LOC100500093 (40S ribosomal protein S12), Glycine max

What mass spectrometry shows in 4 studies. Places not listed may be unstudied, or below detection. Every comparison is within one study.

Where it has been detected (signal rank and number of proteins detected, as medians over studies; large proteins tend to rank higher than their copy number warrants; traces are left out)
- radicle — #130 of 3100 (1 study)
- tofu — #100 of 1300 (1 study)
- leaf (Glycine max with Tetranychus urticae) — #190 of 840 (1 study)
- leaf — #320 of 1400 (2 studies, 220 to 420)
- miso (microbial community with Glycine max) — #340 of 1200 (1 study)

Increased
- radicles of germinating soybean seeds; 50 mM CaCl2 vs water: 1.8-fold (n=3)